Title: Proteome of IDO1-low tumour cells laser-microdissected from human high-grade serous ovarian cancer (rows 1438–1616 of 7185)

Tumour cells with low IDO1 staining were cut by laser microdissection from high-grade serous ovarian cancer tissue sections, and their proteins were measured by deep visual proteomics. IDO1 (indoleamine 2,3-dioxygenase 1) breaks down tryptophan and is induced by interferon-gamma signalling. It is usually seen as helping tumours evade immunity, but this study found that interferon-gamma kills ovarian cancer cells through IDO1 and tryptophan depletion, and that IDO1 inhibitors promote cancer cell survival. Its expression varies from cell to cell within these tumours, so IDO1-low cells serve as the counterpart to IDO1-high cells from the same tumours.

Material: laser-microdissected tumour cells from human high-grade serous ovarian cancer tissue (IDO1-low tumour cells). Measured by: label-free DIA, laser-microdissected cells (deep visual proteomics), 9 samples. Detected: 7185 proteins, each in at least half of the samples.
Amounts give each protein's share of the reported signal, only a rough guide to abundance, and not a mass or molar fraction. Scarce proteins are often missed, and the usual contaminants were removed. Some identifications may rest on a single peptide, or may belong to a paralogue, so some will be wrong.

{"rank": 1438, "symbol": "SEC61B", "protein": "Protein transport protein Sec61 subunit beta", "amount (%)": 0.012, "found_in": "9/9"}
{"rank": 1439, "symbol": "UBR5", "protein": "E3 ubiquitin-protein ligase UBR5", "amount (%)": 0.012, "found_in": "9/9"}
{"rank": 1440, "symbol": "LRPAP1", "protein": "Alpha-2-macroglobulin receptor-associated protein", "amount (%)": 0.012, "found_in": "9/9"}
{"rank": 1441, "symbol": "MAP2K6", "protein": "Dual specificity mitogen-activated protein kinase kinase 6", "amount (%)": 0.012, "found_in": "9/9"}
{"rank": 1442, "symbol": "TTLL12", "protein": "Tubulin--tyrosine ligase-like protein 12", "amount (%)": 0.012, "found_in": "9/9"}
{"rank": 1443, "symbol": "MOB1B/MOB1A", "protein": "MOB kinase activator 1B", "amount (%)": 0.012, "found_in": "9/9"}
{"rank": 1444, "symbol": "ARPC5L", "protein": "Actin-related protein 2/3 complex subunit 5-like protein", "amount (%)": 0.012, "found_in": "9/9"}
{"rank": 1445, "symbol": "TIMM44", "protein": "Mitochondrial import inner membrane translocase subunit TIM44", "amount (%)": 0.012, "found_in": "9/9"}
{"rank": 1446, "symbol": "PITPNB", "protein": "Phosphatidylinositol transfer protein beta isoform", "amount (%)": 0.012, "found_in": "9/9"}
{"rank": 1447, "symbol": "GSTM2", "protein": "Glutathione S-transferase Mu 2", "amount (%)": 0.012, "found_in": "9/9"}
{"rank": 1448, "symbol": "TBL3", "protein": "Transducin beta-like protein 3", "amount (%)": 0.012, "found_in": "9/9"}
{"rank": 1449, "symbol": "TICAM2", "protein": "TIR domain-containing adapter molecule 2", "amount (%)": 0.012, "found_in": "9/9"}
{"rank": 1450, "symbol": "ATXN2L", "protein": "Ataxin-2-like protein", "amount (%)": 0.012, "found_in": "9/9"}
{"rank": 1451, "symbol": "ARL3", "protein": "ADP-ribosylation factor-like protein 3", "amount (%)": 0.012, "found_in": "9/9"}
{"rank": 1452, "symbol": "NDUFS2", "protein": "NADH dehydrogenase [ubiquinone] iron-sulfur protein 2, mitochondrial", "amount (%)": 0.012, "found_in": "9/9"}
{"rank": 1453, "symbol": "ZC3H11A", "protein": "Zinc finger CCCH domain-containing protein 11A", "amount (%)": 0.012, "found_in": "9/9"}
{"rank": 1454, "symbol": "BAZ1B", "protein": "Tyrosine-protein kinase BAZ1B", "amount (%)": 0.012, "found_in": "9/9"}
{"rank": 1455, "symbol": "SPRYD4", "protein": "SPRY domain-containing protein 4", "amount (%)": 0.012, "found_in": "9/9"}
{"rank": 1456, "symbol": "UMPS", "protein": "Uridine 5'-monophosphate synthase", "amount (%)": 0.012, "found_in": "9/9"}
{"rank": 1457, "symbol": "PSPH", "protein": "Phosphoserine phosphatase", "amount (%)": 0.012, "found_in": "9/9"}
{"rank": 1458, "symbol": "CBX1", "protein": "Chromobox protein homolog 1", "amount (%)": 0.012, "found_in": "9/9"}
{"rank": 1459, "symbol": "PTK7", "protein": "Inactive tyrosine-protein kinase 7", "amount (%)": 0.012, "found_in": "9/9"}
{"rank": 1460, "symbol": "MFAP1", "protein": "Microfibrillar-associated protein 1", "amount (%)": 0.012, "found_in": "9/9"}
{"rank": 1461, "symbol": "SNRPGP15/SNRPG", "protein": "Putative small nuclear ribonucleoprotein G-like protein 15", "amount (%)": 0.012, "found_in": "9/9"}
{"rank": 1462, "symbol": "PDS5B", "protein": "Sister chromatid cohesion protein PDS5 homolog B", "amount (%)": 0.012, "found_in": "9/9"}
{"rank": 1463, "symbol": "NDUFA9", "protein": "NADH dehydrogenase [ubiquinone] 1 alpha subcomplex subunit 9, mitochondrial", "amount (%)": 0.012, "found_in": "9/9"}
{"rank": 1464, "symbol": "TP53BP1", "protein": "TP53-binding protein 1", "amount (%)": 0.012, "found_in": "9/9"}
{"rank": 1465, "symbol": "VAMP8", "protein": "Vesicle-associated membrane protein 8", "amount (%)": 0.012, "found_in": "9/9"}
{"rank": 1466, "symbol": "NUP85", "protein": "Nuclear pore complex protein Nup85", "amount (%)": 0.012, "found_in": "9/9"}
{"rank": 1467, "symbol": "HERC4", "protein": "Probable E3 ubiquitin-protein ligase HERC4", "amount (%)": 0.012, "found_in": "9/9"}
{"rank": 1468, "symbol": "BYSL", "protein": "Bystin", "amount (%)": 0.012, "found_in": "9/9"}
{"rank": 1469, "symbol": "DLG1", "protein": "Disks large homolog 1", "amount (%)": 0.012, "found_in": "9/9"}
{"rank": 1470, "symbol": "HDGFL2", "protein": "Hepatoma-derived growth factor-related protein 2", "amount (%)": 0.012, "found_in": "9/9"}
{"rank": 1471, "symbol": "EIF3L", "protein": "Eukaryotic translation initiation factor 3 subunit L", "amount (%)": 0.012, "found_in": "9/9"}
{"rank": 1472, "symbol": "RPRD1A", "protein": "Regulation of nuclear pre-mRNA domain-containing protein 1A", "amount (%)": 0.012, "found_in": "9/9"}
{"rank": 1473, "symbol": "VMA21", "protein": "Vacuolar ATPase assembly integral membrane protein VMA21", "amount (%)": 0.012, "found_in": "9/9"}
{"rank": 1474, "symbol": "UBE2E2", "protein": "Ubiquitin-conjugating enzyme E2 E2", "amount (%)": 0.012, "found_in": "9/9"}
{"rank": 1475, "symbol": "CARS1", "protein": "Cysteine--tRNA ligase, cytoplasmic", "amount (%)": 0.012, "found_in": "9/9"}
{"rank": 1476, "symbol": "FCSK", "protein": "L-fucose kinase", "amount (%)": 0.012, "found_in": "9/9"}
{"rank": 1477, "symbol": "PNP", "protein": "Purine nucleoside phosphorylase", "amount (%)": 0.012, "found_in": "9/9"}
{"rank": 1478, "symbol": "KDM5A", "protein": "Isoform of P29375, Lysine-specific demethylase 5A", "amount (%)": 0.012, "found_in": "9/9"}
{"rank": 1479, "symbol": "RPS17", "protein": "Small ribosomal subunit protein eS17", "amount (%)": 0.011, "found_in": "9/9"}
{"rank": 1480, "symbol": "AQR", "protein": "RNA helicase aquarius", "amount (%)": 0.011, "found_in": "9/9"}
{"rank": 1481, "symbol": "SELENOH", "protein": "Selenoprotein H", "amount (%)": 0.011, "found_in": "9/9"}
{"rank": 1482, "symbol": "IPO7", "protein": "Importin-7", "amount (%)": 0.011, "found_in": "9/9"}
{"rank": 1483, "symbol": "ANP32E", "protein": "Acidic leucine-rich nuclear phosphoprotein 32 family member E", "amount (%)": 0.011, "found_in": "9/9"}
{"rank": 1484, "symbol": "PPP1R11", "protein": "E3 ubiquitin-protein ligase PPP1R11", "amount (%)": 0.011, "found_in": "8/9"}
{"rank": 1485, "symbol": "UGGT1", "protein": "UDP-glucose:glycoprotein glucosyltransferase 1", "amount (%)": 0.011, "found_in": "9/9"}
{"rank": 1486, "symbol": "PPP2R2A", "protein": "Serine/threonine-protein phosphatase 2A 55 kDa regulatory subunit B alpha isoform", "amount (%)": 0.011, "found_in": "9/9"}
{"rank": 1487, "symbol": "TARS2", "protein": "Threonine--tRNA ligase, mitochondrial", "amount (%)": 0.011, "found_in": "9/9"}
{"rank": 1488, "symbol": "SEC31A", "protein": "Protein transport protein Sec31A", "amount (%)": 0.011, "found_in": "9/9"}
{"rank": 1489, "symbol": "ERI3", "protein": "ERI1 exoribonuclease 3", "amount (%)": 0.011, "found_in": "9/9"}
{"rank": 1490, "symbol": "CDH6", "protein": "Cadherin-6", "amount (%)": 0.011, "found_in": "9/9"}
{"rank": 1491, "symbol": "LETM1", "protein": "Mitochondrial proton/calcium exchanger protein", "amount (%)": 0.011, "found_in": "9/9"}
{"rank": 1492, "symbol": "TTC1", "protein": "Tetratricopeptide repeat protein 1", "amount (%)": 0.011, "found_in": "9/9"}
{"rank": 1493, "symbol": "CPSF1", "protein": "Cleavage and polyadenylation specificity factor subunit 1", "amount (%)": 0.011, "found_in": "9/9"}
{"rank": 1494, "symbol": "EIF5A", "protein": "Eukaryotic translation initiation factor 5A-1", "amount (%)": 0.011, "found_in": "9/9"}
{"rank": 1495, "symbol": "SARS2", "protein": "Serine--tRNA ligase, mitochondrial", "amount (%)": 0.011, "found_in": "9/9"}
{"rank": 1496, "symbol": "CD2BP2", "protein": "CD2 antigen cytoplasmic tail-binding protein 2", "amount (%)": 0.011, "found_in": "9/9"}
{"rank": 1497, "symbol": "UQCRB", "protein": "Cytochrome b-c1 complex subunit 7", "amount (%)": 0.011, "found_in": "9/9"}
{"rank": 1498, "symbol": "VAPA", "protein": "Vesicle-associated membrane protein-associated protein A", "amount (%)": 0.011, "found_in": "9/9"}
{"rank": 1499, "symbol": "IAH1", "protein": "Isoamyl acetate-hydrolyzing esterase 1 homolog", "amount (%)": 0.011, "found_in": "9/9"}
{"rank": 1500, "symbol": "NUDCD2", "protein": "NudC domain-containing protein 2", "amount (%)": 0.011, "found_in": "9/9"}
{"rank": 1501, "symbol": "AP2A1", "protein": "AP-2 complex subunit alpha-1", "amount (%)": 0.011, "found_in": "9/9"}
{"rank": 1502, "symbol": "SMARCC1", "protein": "SWI/SNF complex subunit SMARCC1", "amount (%)": 0.011, "found_in": "9/9"}
{"rank": 1503, "symbol": "DIAPH1", "protein": "Protein diaphanous homolog 1", "amount (%)": 0.011, "found_in": "9/9"}
{"rank": 1504, "symbol": "NCKAP1", "protein": "Nck-associated protein 1", "amount (%)": 0.011, "found_in": "9/9"}
{"rank": 1505, "symbol": "RBM34", "protein": "RNA-binding protein 34", "amount (%)": 0.011, "found_in": "9/9"}
{"rank": 1506, "symbol": "CSTF2T", "protein": "Cleavage stimulation factor subunit 2 tau variant", "amount (%)": 0.011, "found_in": "9/9"}
{"rank": 1507, "symbol": "DFFA", "protein": "DNA fragmentation factor subunit alpha", "amount (%)": 0.011, "found_in": "9/9"}
{"rank": 1508, "symbol": "WDR33", "protein": "pre-mRNA 3' end processing protein WDR33", "amount (%)": 0.011, "found_in": "9/9"}
{"rank": 1509, "symbol": "PRPF3", "protein": "U4/U6 small nuclear ribonucleoprotein Prp3", "amount (%)": 0.011, "found_in": "9/9"}
{"rank": 1510, "symbol": "ADPRS", "protein": "ADP-ribosylhydrolase ARH3", "amount (%)": 0.011, "found_in": "9/9"}
{"rank": 1511, "symbol": "IWS1", "protein": "Protein IWS1 homolog", "amount (%)": 0.011, "found_in": "9/9"}
{"rank": 1512, "symbol": "FBXO22", "protein": "F-box only protein 22", "amount (%)": 0.011, "found_in": "9/9"}
{"rank": 1513, "symbol": "WDR36", "protein": "WD repeat-containing protein 36", "amount (%)": 0.011, "found_in": "9/9"}
{"rank": 1514, "symbol": "NDUFS8", "protein": "NADH dehydrogenase [ubiquinone] iron-sulfur protein 8, mitochondrial", "amount (%)": 0.011, "found_in": "9/9"}
{"rank": 1515, "symbol": "AHNAK2", "protein": "Protein AHNAK2", "amount (%)": 0.011, "found_in": "9/9"}
{"rank": 1516, "symbol": "LAS1L", "protein": "Ribosomal biogenesis protein LAS1L", "amount (%)": 0.011, "found_in": "9/9"}
{"rank": 1517, "symbol": "GLG1", "protein": "Golgi apparatus protein 1", "amount (%)": 0.011, "found_in": "9/9"}
{"rank": 1518, "symbol": "SEPHS1", "protein": "Selenide, water dikinase 1", "amount (%)": 0.011, "found_in": "9/9"}
{"rank": 1519, "symbol": "CPT1A", "protein": "Carnitine O-palmitoyltransferase 1, liver isoform", "amount (%)": 0.011, "found_in": "9/9"}
{"rank": 1520, "symbol": "VTN", "protein": "Vitronectin", "amount (%)": 0.011, "found_in": "9/9"}
{"rank": 1521, "symbol": "SUCLA2", "protein": "Succinate--CoA ligase [ADP-forming] subunit beta, mitochondrial", "amount (%)": 0.011, "found_in": "9/9"}
{"rank": 1522, "symbol": "NUP107", "protein": "Nuclear pore complex protein Nup107", "amount (%)": 0.011, "found_in": "9/9"}
{"rank": 1523, "symbol": "RANGAP1", "protein": "Ran GTPase-activating protein 1", "amount (%)": 0.011, "found_in": "9/9"}
{"rank": 1524, "symbol": "CNPY3", "protein": "Protein canopy homolog 3", "amount (%)": 0.011, "found_in": "9/9"}
{"rank": 1525, "symbol": "RHOT2", "protein": "Mitochondrial Rho GTPase 2", "amount (%)": 0.011, "found_in": "9/9"}
{"rank": 1526, "symbol": "EML4", "protein": "Echinoderm microtubule-associated protein-like 4", "amount (%)": 0.011, "found_in": "9/9"}
{"rank": 1527, "symbol": "MRPS6", "protein": "Small ribosomal subunit protein bS6m", "amount (%)": 0.011, "found_in": "9/9"}
{"rank": 1528, "symbol": "FAHD2A", "protein": "Oxaloacetate tautomerase FAHD2A, mitochondrial", "amount (%)": 0.011, "found_in": "9/9"}
{"rank": 1529, "symbol": "NDUFV1", "protein": "NADH dehydrogenase [ubiquinone] flavoprotein 1, mitochondrial", "amount (%)": 0.011, "found_in": "9/9"}
{"rank": 1530, "symbol": "PPP1R14B", "protein": "Protein phosphatase 1 regulatory subunit 14B", "amount (%)": 0.011, "found_in": "9/9"}
{"rank": 1531, "symbol": "ORM2", "protein": "Alpha-1-acid glycoprotein 2", "amount (%)": 0.011, "found_in": "9/9"}
{"rank": 1532, "symbol": "SMAD2", "protein": "Mothers against decapentaplegic homolog 2", "amount (%)": 0.011, "found_in": "9/9"}
{"rank": 1533, "symbol": "HMOX1", "protein": "Heme oxygenase 1", "amount (%)": 0.011, "found_in": "9/9"}
{"rank": 1534, "symbol": "AIMP1", "protein": "Aminoacyl tRNA synthase complex-interacting multifunctional protein 1", "amount (%)": 0.011, "found_in": "9/9"}
{"rank": 1535, "symbol": "LSM4", "protein": "U6 snRNA-associated Sm-like protein LSm4", "amount (%)": 0.011, "found_in": "9/9"}
{"rank": 1536, "symbol": "EIF5B", "protein": "Eukaryotic translation initiation factor 5B", "amount (%)": 0.011, "found_in": "9/9"}
{"rank": 1537, "symbol": "SNX2", "protein": "Sorting nexin-2", "amount (%)": 0.011, "found_in": "9/9"}
{"rank": 1538, "symbol": "ACY1", "protein": "Aminoacylase-1", "amount (%)": 0.011, "found_in": "9/9"}
{"rank": 1539, "symbol": "CYB5R1", "protein": "NADH-cytochrome b5 reductase 1", "amount (%)": 0.011, "found_in": "9/9"}
{"rank": 1540, "symbol": "HMGN5", "protein": "High mobility group nucleosome-binding domain-containing protein 5", "amount (%)": 0.011, "found_in": "9/9"}
{"rank": 1541, "symbol": "QPRT", "protein": "Nicotinate-nucleotide pyrophosphorylase [carboxylating]", "amount (%)": 0.011, "found_in": "9/9"}
{"rank": 1542, "symbol": "PPIG", "protein": "Peptidyl-prolyl cis-trans isomerase G", "amount (%)": 0.011, "found_in": "9/9"}
{"rank": 1543, "symbol": "TSNAX", "protein": "Translin-associated protein X", "amount (%)": 0.011, "found_in": "9/9"}
{"rank": 1544, "symbol": "ALDH4A1", "protein": "Delta-1-pyrroline-5-carboxylate dehydrogenase, mitochondrial", "amount (%)": 0.011, "found_in": "9/9"}
{"rank": 1545, "symbol": "CDK2", "protein": "Cyclin-dependent kinase 2", "amount (%)": 0.011, "found_in": "9/9"}
{"rank": 1546, "symbol": "RO60", "protein": "RNA-binding protein RO60", "amount (%)": 0.011, "found_in": "9/9"}
{"rank": 1547, "symbol": "RUSF1", "protein": "RUS family member 1", "amount (%)": 0.011, "found_in": "9/9"}
{"rank": 1548, "symbol": "NAP1L1", "protein": "Nucleosome assembly protein 1-like 1", "amount (%)": 0.011, "found_in": "9/9"}
{"rank": 1549, "symbol": "PFDN6", "protein": "Prefoldin subunit 6", "amount (%)": 0.011, "found_in": "9/9"}
{"rank": 1550, "symbol": "SCRN1", "protein": "Secernin-1", "amount (%)": 0.011, "found_in": "9/9"}
{"rank": 1551, "symbol": "GALM", "protein": "Galactose mutarotase", "amount (%)": 0.011, "found_in": "9/9"}
{"rank": 1552, "symbol": "PRR4", "protein": "Isoform of P02810, Proline-rich protein 4", "amount (%)": 0.011, "found_in": "9/9"}
{"rank": 1553, "symbol": "PFDN1", "protein": "Prefoldin subunit 1", "amount (%)": 0.011, "found_in": "9/9"}
{"rank": 1554, "symbol": "NNMT", "protein": "Nicotinamide N-methyltransferase", "amount (%)": 0.011, "found_in": "9/9"}
{"rank": 1555, "symbol": "NUP98", "protein": "Nuclear pore complex protein Nup98-Nup96", "amount (%)": 0.011, "found_in": "9/9"}
{"rank": 1556, "symbol": "CTSB", "protein": "Cathepsin B", "amount (%)": 0.011, "found_in": "9/9"}
{"rank": 1557, "symbol": "GBA1", "protein": "Lysosomal acid glucosylceramidase", "amount (%)": 0.011, "found_in": "9/9"}
{"rank": 1558, "symbol": "MOV10", "protein": "Helicase MOV-10", "amount (%)": 0.011, "found_in": "9/9"}
{"rank": 1559, "symbol": "BAX", "protein": "Apoptosis regulator BAX", "amount (%)": 0.011, "found_in": "9/9"}
{"rank": 1560, "symbol": "FLOT2", "protein": "Flotillin-2", "amount (%)": 0.011, "found_in": "9/9"}
{"rank": 1561, "symbol": "S100A4", "protein": "Protein S100-A4", "amount (%)": 0.011, "found_in": "9/9"}
{"rank": 1562, "symbol": "FDPS", "protein": "Farnesyl pyrophosphate synthase", "amount (%)": 0.011, "found_in": "9/9"}
{"rank": 1563, "symbol": "MIA3", "protein": "Transport and Golgi organization protein 1 homolog", "amount (%)": 0.011, "found_in": "9/9"}
{"rank": 1564, "symbol": "SRPRA", "protein": "Signal recognition particle receptor subunit alpha", "amount (%)": 0.011, "found_in": "9/9"}
{"rank": 1565, "symbol": "DNAJA3", "protein": "DnaJ homolog subfamily A member 3, mitochondrial", "amount (%)": 0.011, "found_in": "9/9"}
{"rank": 1566, "symbol": "PSMF1", "protein": "Proteasome inhibitor PI31 subunit", "amount (%)": 0.011, "found_in": "9/9"}
{"rank": 1567, "symbol": "CETN2", "protein": "Centrin-2", "amount (%)": 0.011, "found_in": "8/9"}
{"rank": 1568, "symbol": "UBE2K", "protein": "Ubiquitin-conjugating enzyme E2 K", "amount (%)": 0.011, "found_in": "9/9"}
{"rank": 1569, "symbol": "CAPRIN1", "protein": "Caprin-1", "amount (%)": 0.011, "found_in": "9/9"}
{"rank": 1570, "symbol": "IL4I1", "protein": "L-amino-acid oxidase", "amount (%)": 0.011, "found_in": "9/9"}
{"rank": 1571, "symbol": "IMP3", "protein": "U3 small nucleolar ribonucleoprotein protein IMP3", "amount (%)": 0.011, "found_in": "9/9"}
{"rank": 1572, "symbol": "SLC1A5", "protein": "Neutral amino acid transporter B(0)", "amount (%)": 0.011, "found_in": "9/9"}
{"rank": 1573, "symbol": "NUDT16L1", "protein": "Tudor-interacting repair regulator protein", "amount (%)": 0.011, "found_in": "9/9"}
{"rank": 1574, "symbol": "DDX19A", "protein": "ATP-dependent RNA helicase DDX19A", "amount (%)": 0.011, "found_in": "9/9"}
{"rank": 1575, "symbol": "FEN1", "protein": "Flap endonuclease 1", "amount (%)": 0.011, "found_in": "9/9"}
{"rank": 1576, "symbol": "LARP1", "protein": "La-related protein 1", "amount (%)": 0.011, "found_in": "9/9"}
{"rank": 1577, "symbol": "GNAI3", "protein": "Guanine nucleotide-binding protein G(i) subunit alpha-3", "amount (%)": 0.011, "found_in": "9/9"}
{"rank": 1578, "symbol": "AKR1C3", "protein": "Aldo-keto reductase family 1 member C3", "amount (%)": 0.011, "found_in": "8/9"}
{"rank": 1579, "symbol": "DYNLL1", "protein": "Dynein light chain 1, cytoplasmic", "amount (%)": 0.011, "found_in": "9/9"}
{"rank": 1580, "symbol": "FAH", "protein": "Fumarylacetoacetase", "amount (%)": 0.011, "found_in": "9/9"}
{"rank": 1581, "symbol": "ATP5MG", "protein": "ATP synthase F(0) complex subunit g, mitochondrial", "amount (%)": 0.011, "found_in": "9/9"}
{"rank": 1582, "symbol": "PRPF4", "protein": "U4/U6 small nuclear ribonucleoprotein Prp4", "amount (%)": 0.011, "found_in": "9/9"}
{"rank": 1583, "symbol": "POLR1D", "protein": "DNA-directed RNA polymerases I and III subunit RPAC2", "amount (%)": 0.011, "found_in": "9/9"}
{"rank": 1584, "symbol": "SMARCD2", "protein": "SWI/SNF-related matrix-associated actin-dependent regulator of chromatin subfamily D member 2", "amount (%)": 0.011, "found_in": "9/9"}
{"rank": 1585, "symbol": "QDPR", "protein": "Dihydropteridine reductase", "amount (%)": 0.011, "found_in": "9/9"}
{"rank": 1586, "symbol": "A2ML1", "protein": "Alpha-2-macroglobulin-like protein 1", "amount (%)": 0.011, "found_in": "9/9"}
{"rank": 1587, "symbol": "COPE", "protein": "Coatomer subunit epsilon", "amount (%)": 0.011, "found_in": "9/9"}
{"rank": 1588, "symbol": "PRXL2A", "protein": "Peroxiredoxin-like 2A", "amount (%)": 0.011, "found_in": "9/9"}
{"rank": 1589, "symbol": "GUK1", "protein": "Guanylate kinase", "amount (%)": 0.011, "found_in": "9/9"}
{"rank": 1590, "symbol": "TBCC", "protein": "Tubulin-specific chaperone C", "amount (%)": 0.011, "found_in": "9/9"}
{"rank": 1591, "symbol": "CHTOP", "protein": "Chromatin target of PRMT1 protein", "amount (%)": 0.011, "found_in": "9/9"}
{"rank": 1592, "symbol": "TMCO1", "protein": "Calcium load-activated calcium channel", "amount (%)": 0.011, "found_in": "9/9"}
{"rank": 1593, "symbol": "GSPT1", "protein": "Eukaryotic peptide chain release factor GTP-binding subunit ERF3A", "amount (%)": 0.011, "found_in": "9/9"}
{"rank": 1594, "symbol": "UFD1", "protein": "Ubiquitin recognition factor in ER-associated degradation protein 1", "amount (%)": 0.011, "found_in": "9/9"}
{"rank": 1595, "symbol": "AP3B1", "protein": "AP-3 complex subunit beta-1", "amount (%)": 0.011, "found_in": "9/9"}
{"rank": 1596, "symbol": "PAF1", "protein": "RNA polymerase II-associated factor 1 homolog", "amount (%)": 0.011, "found_in": "9/9"}
{"rank": 1597, "symbol": "SRSF11", "protein": "Serine/arginine-rich splicing factor 11", "amount (%)": 0.011, "found_in": "9/9"}
{"rank": 1598, "symbol": "RNF213", "protein": "E3 ubiquitin-protein ligase RNF213", "amount (%)": 0.011, "found_in": "9/9"}
{"rank": 1599, "symbol": "MMTAG2", "protein": "Multiple myeloma tumor-associated protein 2", "amount (%)": 0.011, "found_in": "9/9"}
{"rank": 1600, "symbol": "PSMD1", "protein": "26S proteasome non-ATPase regulatory subunit 1", "amount (%)": 0.011, "found_in": "9/9"}
{"rank": 1601, "symbol": "ZMPSTE24", "protein": "CAAX prenyl protease 1 homolog", "amount (%)": 0.011, "found_in": "9/9"}
{"rank": 1602, "symbol": "LYN", "protein": "Tyrosine-protein kinase Lyn", "amount (%)": 0.011, "found_in": "9/9"}
{"rank": 1603, "symbol": "TEX10", "protein": "Testis-expressed protein 10", "amount (%)": 0.011, "found_in": "9/9"}
{"rank": 1604, "symbol": "DTD1", "protein": "D-aminoacyl-tRNA deacylase 1", "amount (%)": 0.011, "found_in": "9/9"}
{"rank": 1605, "symbol": "SLC44A2", "protein": "Choline transporter-like protein 2", "amount (%)": 0.011, "found_in": "9/9"}
{"rank": 1606, "symbol": "GRSF1", "protein": "G-rich sequence factor 1", "amount (%)": 0.011, "found_in": "9/9"}
{"rank": 1607, "symbol": "DIS3", "protein": "Exosome complex exonuclease RRP44", "amount (%)": 0.011, "found_in": "9/9"}
{"rank": 1608, "symbol": "ARL8B", "protein": "ADP-ribosylation factor-like protein 8B", "amount (%)": 0.011, "found_in": "9/9"}
{"rank": 1609, "symbol": "GMPR", "protein": "GMP reductase 1", "amount (%)": 0.011, "found_in": "9/9"}
{"rank": 1610, "symbol": "PPP1R7", "protein": "Protein phosphatase 1 regulatory subunit 7", "amount (%)": 0.011, "found_in": "9/9"}
{"rank": 1611, "symbol": "LARP7", "protein": "La-related protein 7", "amount (%)": 0.011, "found_in": "9/9"}
{"rank": 1612, "symbol": "NMT1", "protein": "Glycylpeptide N-tetradecanoyltransferase 1", "amount (%)": 0.011, "found_in": "9/9"}
{"rank": 1613, "symbol": "NPEPL1", "protein": "Probable aminopeptidase NPEPL1", "amount (%)": 0.011, "found_in": "9/9"}
{"rank": 1614, "symbol": "IGF2BP2", "protein": "Insulin-like growth factor 2 mRNA-binding protein 2", "amount (%)": 0.011, "found_in": "8/9"}
{"rank": 1615, "symbol": "COASY", "protein": "Bifunctional coenzyme A synthase", "amount (%)": 0.011, "found_in": "9/9"}
{"rank": 1616, "symbol": "SP100", "protein": "Nuclear autoantigen Sp-100", "amount (%)": 0.011, "found_in": "9/9"}